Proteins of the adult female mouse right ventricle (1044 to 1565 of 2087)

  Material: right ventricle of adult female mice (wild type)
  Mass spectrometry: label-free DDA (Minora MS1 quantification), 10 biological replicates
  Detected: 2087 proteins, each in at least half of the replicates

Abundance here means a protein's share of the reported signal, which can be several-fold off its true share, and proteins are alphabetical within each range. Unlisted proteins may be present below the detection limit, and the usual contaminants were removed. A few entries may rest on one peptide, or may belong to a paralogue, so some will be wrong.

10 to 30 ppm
gene	protein id
Acp6	Q8BP40
Acsf3	Q3URE1
Actr1a	P61164
Acyp1	E9QJT5
Afm	O89020
Aimp2	Q8R010
Aldh7a1	Q9DBF1
Ank2	S4R2R5
Apip	Q9WVQ5
Apoc1	P34928
Arf3	P61205
As3mt	Q91WU5
Bcap31	Q61335
Blvra	Q9CY64
Cars2	Q8BYM8
Ccdc141	E9Q8Q6
Ccdc90b	Q8C3X2
Cct4	P80315
Cdan1	Q8CC12
Cds2	Q99L43
Cisd2	Q9CQB5
Cisd3	B1AR13
Cmc2	Q8K199
Cnbd2	A2AV95
Cox7a2l	E9PZS8
Cst3	P21460
Dcun1d2	Q8BZJ7
Ddx51	Q6P9R1
Dhdh	Q9DBB8
Dnajb6	O54946
Dpt	Q9QZZ6
Dynlrb1	A2AVR9
Eef1a1	P10126
Eif2s2	Q99L45
Eif4a2	P10630
Eml2	Q7TNG5
Endog	O08600
Erp44	Q9D1Q6
Ezr	P26040
Fasn	P19096
Fblim1	Q71FD7
Fbp2	P70695
Flot1	O08917
Fubp1	Q3UUU2
Gbe1	F6ZHD8
Ghitm	Q91VC9
Gm10020	E9QAZ2
Gmpr	Q9DCZ1
Gnb1	P62874
Gng12	A0A0N4SW28
Gpc1	Q9QZF2
Grb2	Q60631
Hars1	Q61035
Hccs	P53702
Hdlbp	Q8VDJ3
Hint3	Q9CPS6
Hmox2	O70252
Hnrnph2	P70333
Iba57	Q8CAK1
Igkv1-35	A0A0G2JDE5
Igtp	Q9DCE9
Iigp1	Q9QZ85
Ipo5	Q8BKC5
Isoc2a	P85094
Kars	Q8R2P8
Klhl41	A2AUC9
L2hgdh	Q91YP0
Lancl1	O89112
Lnpep	Q8C129
Matr3	Q8K310
Mfap2	Q99PM0
Mfap5	Q9QZJ6
Mgll	D3YYS6
Mgst1	E9QJW0
Mrpl49	Q9CQ40
Mrpl58	Q8R035
Mrps22	Q9CXW2
Mrps23	Q8VE22
Msi2	Q920Q6
Mthfd1	Q922D8
Mtnd1	P03888
Mtnd4	P03911
Mtnd5	P03921
Mtpn	P62774
Myh4	Q5SX39
Myo1h	E9PWM9
Nae1	Q8VBW6
Naxd	K3W4M4
Ndufaf3	Q9JKL4
Nfu1	A0A0N4SUH8
Nid2	O88322
Nmnat3	Q99JR6
Nudt2	P56380
Pafah1b1	P63005
Palmd	A0A0R4J0J0
Pam	P97467
Pcp4l1	Q6W8Q3
Pde4b	B1AWC9
Pdia4	A0A0R4J0Z1
Pdp1	A2AJQ0
Pelo	Q80X73
Pklr	G3X925
Ppm1a	P49443
Ppp5c	Q60676
Psma3	O70435
Psma4	Q9R1P0
Psmb2	Q9R1P3
Psmd1	Q3TXS7
Psmd13	Q9WVJ2
Psmd6	Q99JI4
Pura	P42669
Rab10	P61027
Rab5c	Q8C266
Rap1b	Q99JI6
Rbbp4	Q60972
Reep6	D3YTR1
Rpl7a	P12970
Rps15	P62843
Rps16	P14131
Rps25	P62852
Rps7	P62082
Rps9	Q6ZWN5
Rtcb	Q99LF4
Sccpdh	Q8R127
Sdhd	Q9CXV1
Serpinb6b	O08804
Skp1	Q9WTX5
Slc25a22	Q9D6M3
Smim20	D3Z7Q2
Snap23	Q9D3L3
Sri	Q6P069
Srsf1	H7BX95
Suox	Q8R086
Tax1bp3	Q9DBG9
Tmem126a	Q9D8Y1
Tom1	Q3UDC3
Tppp3	Q9CRB6
Tst	P52196
Ttc38	A3KMP2
Ube2d3	A0A0G2JGL0
Ube2k	P61087
Vtn	P29788
Wars1	P32921

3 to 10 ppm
symbol	accession
Abce1	P61222
Acad11	A0A0R4J0I6
Acot1	O55137
Acox1	Q9R0H0
Actr1b	Q8R5C5
Acy3	Q91XE4
Adck1	Q9D0L4
Adh1	P00329
Adprh	P54923
Agk	Q9ESW4
Agpat3	Q9D517
Agrn	M0QWP1
Ahsa1	Q8BK64
AK157302	I3ITR1
Akap1	O08715
Alox12	P39655
Amacr	O09174
Aoc3	O70423
Ap2a1	P17426
Apoc3	E9QP56
Arf4	P61750
Arhgap1	A2AH25
Arhgdib	Q61599
Arpc2	Q9CVB6
Arpc5	Q9CPW4
Atp10b	B1AWN4
Atp2a3	Q64518
Atp2b1	G5E829
Atp6v0a1	Q9Z1G4
Atpaf2	A0A0R4J1C5
B2m	P01887
Bag2	Q91YN9
Banf1	O54962
BC049762	Q8C601
Bin2	S4R270
Blmh	Q8R016
Bmp10	Q9R229
Bola1	Q9D8S9
Bzw2	Q91VK1
Ca3	P16015
Capg	P24452
Cbx3	Q9DCC5
Ccdc51	Q3URS9
Cd59a	O55186
Cdipt	A0A0U1RQ57
Cdv3	Q4VAA2
Ces1b	D3Z5G7
Cfap20dc	Q6P2K3
Chchd4	Q8VEA4
Chchd6	Q91VN4
Chchd7	Q8K2Q5
Chmp4b	Q9D8B3
Chp1	P61022
Chpt1	D3YU39
Ciapin1	F8WIK0
Clic5	Q8BXK9
Clip1	F8WIA1
Clpb	Q8CCN6
Cltb	Q6IRU5
Cmbl	Q8R1G2
Cmc1	Q9CPZ8
Cmpk1	A0A0R4J093
Cnbp	P53996
Cnn1	Q08091
Cnpy2	Q9QXT0
Coa6	Q8BGD8
Coa7	Q921H9
Col14a1	K3W4R4
Col2a1	P28481
Col6a5	A0A140T8T7
Col6a6	E9Q6A6
Comt	O88587
Comtd1	Q8BIG7
Copa	F8WHL2
Cops2	P61202
Cops3	O88543
Coro1b	Q9WUM3
Coro1c	Q9WUM4
Cpox	P36552
Cpq	Q9WVJ3
Cpt1a	P97742
Cse1l	Q9ERK4
Ctbp1	O88712
Cuta	Q9CQ89
Cyb5r1	Q9DB73
Cyp24a1	Q64441
Czib	Q8BHG2
Dcps	Q9DAR7
Ddx1	Q91VR5
Dhodh	O35435
Dhrs7	A0A1Y7VN19
Dmac1	Q9CQ00
Dmac2l	Q9CRA7
Dmxl2	B0V2P5
Dnah10	D3YYQ8
Dnaja4	Q9JMC3
Dnajb4	Q9D832
Dnajc19	G3X8S1
Dpep1	P31428
Dpyd	Q8CHR6
Dsc2	P55292
Dync1i2	Q3TPJ8
Dynll1	P63168
Dynlt1	P51807
Efhd2	Q8C845
Eif3e	P60229
Eif3k	Q9DBZ5
Eif4b	Q8BGD9
Eif4g2	G3XA17
Eif5	P59325
Emd	O08579
Enoph1	Q8BGB7
Ensa	P60840
Erh	G3UW85
Erp29	P57759
Etfrf1	Q91V16
Faf1	P54731
Fah	P35505
Farsb	Q9WUA2
Fetub	Q9QXC1
Fgf1	P61148
Fh1	H3BKG7
Fkbp1a	P26883
Flnb	Q80X90
Fn3k	Q9ER35
Fxr1	Q61584
Galm	Q8K157
Gars1	Q9CZD3
Gimap4	Q99JY3
Glrx	Q9QUH0
Gls	D3Z7P3
Glul	P15105
Gm17190	V9GX38
Gm20425	E9Q035
Gmps	Q3THK7
Gp9	O88186
Gps1	G3UXW9
Gsr	P47791
Gstm5	P48774
Guk1	Q64520
Gypc	Q78HU7
H1-5	P43276
H3-5	P02301
Hdac5	B7ZDF4
Hdhd2	Q3UGR5
Hmgb3	O54879
Hnrnpr	Q8VHM5
Hopx	Q8R1H0
Hp1bp3	Q3TEA8
Hprt1	P00493
Hscb	A0A0R4J0T0
Hspa4l	P48722
Ide	Q9JHR7
Ighv1-31	A0A075B5V1
Ighv1-82	A0A0B4J1J7
Igkv5-39	A0A075B5M7
Igkv9-124	A0A075B5K2
Inhca	Q9DBD0
Isg15	Q64339
Isoc1	Q91V64
Itga1	Q3V3R4
Itih1	F8WJ05
Itsn2	B2RR82
Kank2	Q8BX02
Khdrbs1	Q60749
Khsrp	Q3U0V1
Kpna4	A0A0B4J1E7
Kyat1	Q8BTY1
Lactb	Q9EP89
Lama5	Q61001
Ldhd	Q7TNG8
Lman1	Q9D0F3
Lman2	Q9DBH5
Lmcd1	Q8VEE1
Lpp	Q8BFW7
Lrrc10	Q8K3W2
Lrrc39	Q8BGI7
Lrrd1	Q8C0R9
Ly6c1	A0A087WNZ5
Lypd8l	Q6YI28
Lypla2	Q9WTL7
Lyrm7	Q9DA03
Lyrm9	E9PX24
Lzic	Q8K3C3
Map2k2	Q63932
Map3k19	A0A140LHL6
Mapk1	P63085
Mapre1	Q61166
Mapre2	Q8R001
Marcks	P26645
Mat2a	Q3THS6
Mavs	Q8VCF0
Mcat	Q8R3F5
Mdp1	Q9D967
Mecp2	Q9Z2D6
Metap2	Q3UI33
Mix23	Q8R3Q6
Mmab	Q9D273
Mob4	Q6PEB6
Mpp1	P70290
Mrpl37	Q921S7
Mrpl39	Q9JKF7
Mrpl41	Q9CQN7
Mrpl44	Q9CY73
Mrpl9	Q3UK02
Mrps15	Q9DC71
Mrps21	P58059
Mrps28	Q9CY16
Mrps31	Q61733
Mtap	Q9CQ65
Mterf2	Q8BKY8
Myh14	K3W4R2
Myl11	P97457
Nap1l1	E9PW66
Nars1	Q8BP47
Ndufaf2	Q59J78
Ndufaf5	A2APY7
Ndufaf7	Q9CWG8
Nedd4	P46935
Nek7	Q9ES74
Nit1	Q8VDK1
Nme1	P15532
Nsf	P46460
Nucb1	Q02819
Nudc	O35685
Nudt3	Q9JI46
Nudt7	Q99P30
Nudt8	Q9CR24
Oplah	Q8K010
Orm1	Q60590
Ostf1	Q62422
Oxsr1	Q6P9R2
P01644	P01644
Paip1	F6Y616
Parvb	Q9ES46
Pcyt1a	P49586
Pdcd5	P56812
Pdha2	P35487
Pdpr	Q7TSQ8
Pdxk	Q8K183
Pea15	Q62048
Pfkl	P12382
Phlpp2	J3QM82
Picalm	Q7M6Y3
Pin1	Q9QUR7
Pkia	P63248
Plbd1	A0A0R4J0B2
Plekhh3	Q8VCE9
Plin5	Q8BVZ1
Pmm2	Q9Z2M7
Pnkd	A0A0R4J1J1
Pnpo	Q91XF0
Poldip2	Q91VA6
Pon1	P52430
Popdc1	Q9ES83
Ppbp	Q9EQI5
Ppid	Q9CR16
Ppip5k2	E9Q9J4
Ppp1r14c	Q8R4S0
Ppp1r2	Q9DCL8
Ppp1r7	Q3UM45
Ppp2r5a	Q6PD03
Ppp3cb	P48453
Ppt1	O88531
Pptc7	Q6NVE9
Prelp	Q9JK53
Prkaca	P05132
Prxl2b	Q9DB60
Psma2	P49722
Psmb3	Q9R1P1
Psmb7	P70195
Psmc4	P54775
Psmd12	Q9D8W5
Psmd14	O35593
Ptcd3	Q14C51
Ptges3	Q9R0Q7
Ptms	Q9D0J8
Ptpn21	G5E8J4
Purb	O35295
Pycard	Q9EPB4
QNG1	G3X8U3
Rab12	A2CG35
Rab27b	Q99P58
Rab3a	P63011
Rab5b	P61021
Rad23b	P54728
Ralb	Q9JIW9
Rap2c	Q8BU31
Rars1	Q9D0I9
Rbmx	Q9WV02
Rbpms	Q9WVB0
Rcn3	Q8BH97
Rcsd1	Q3UZA1
Rdh14	Q9ERI6
Rnpep	Q8VCT3
Romo1	P60603
Rpl26	P61255
Rpl31	A0A0A6YX26
Rpl32	P62911
Rpl34	Q9D1R9
Rpl35	Q6ZWV7
Rpl36	P47964
Rpl36a	P83882
Rpl9-ps6	A0A140T8T4
Rplp1	P47955
Rrbp1	Q99PL5
Rtn4	Q99P72
Sacm1l	Q9EP69
Sco1	Q5SUD5
Scrn3	Q3TMH2
Sec13	Q9D1M0
Sec23a	Q01405
Septin9	Q80UG5
Serpina1e	Q00898
Serpina3m	Q03734
Serpina6	Q06770
Serpinb9	O08797
Serping1	P97290
Sgta	Q8BJU0
Sh2d4a	Q9D7V1
Sh3bgrl	Q9JJU8
Sh3bgrl3	Q91VW3
Shmt2	Q9CZN7
Slc12a7	Q9WVL3
Slc44a2	Q8BY89
Smtn	D3Z3Q3
Snrpd2	P62317
Snrpd3	P62320
Snrpg	P62309
Snta1	Q61234
Snx2	Q9CWK8
Snx3	O70492
Spcs3	Q6ZWQ7
Speg	E9QQ25
Srsf2	Q62093
Ssb	P32067
Stat1	A0A087WSP5
Stk39	Q9Z1W9
Strap	Q9Z1Z2
Stx12	Q9ER00
Stx8	O88983
Sun2	Q8BJS4
Syngap1	A0A0J9YV63
Tango2	P54797
Tardbp	Q921F2
Tat	Q8QZR1
Tbcb	Q9D1E6
Tha1	Q6XPS7
Tigar	Q8BZA9
Timm10	P62073
Tinagl1	Q99JR5
Tmed10	Q9D1D4
Tmed2	Q9R0Q3
Tmem256	Q5F285
Tmlhe	Q91ZE0
Tmx1	Q8VBT0
Tollip	Q9QZ06
Tomm20	Q9DCC8
Tomm6	Q9CQN3
Top1	Q04750
Tpp1	O89023
Tppp	Q7TQD2
Treml1	Q8K558
Trip10	Q8CJ53
Tubb3	Q9ERD7
Txn2	P97493
Txndc17	Q9CQM5
U2af1	Q9D883
Ubxn1	Q922Y1
Upf1	Q9EPU0
Uqcc2	Q9CQY6
Usp4	P35123
Vamp2	B0QZN5
Vamp3	P63024
Vcan	Q62059
Vps29	Q9QZ88
Vwa5a	Q99KC8
Xdh	Q00519
Ybx3	Q9JKB3